Eukaryotic translation initiation factor 1A (CTHT_0012590), Chaetomium thermophilum

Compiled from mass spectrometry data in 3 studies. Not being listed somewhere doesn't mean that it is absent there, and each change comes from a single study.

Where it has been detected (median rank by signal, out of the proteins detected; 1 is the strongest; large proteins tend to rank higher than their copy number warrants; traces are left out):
- cultured cells	no. 540 of 5000 (1 study)
- mycelium	no. 1700 of 3700 (1 study)

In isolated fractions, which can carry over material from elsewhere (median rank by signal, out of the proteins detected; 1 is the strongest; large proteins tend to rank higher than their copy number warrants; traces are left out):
- cultured cells, high-molecular-weight SEC fractions	no. 190 of 3000 (1 study)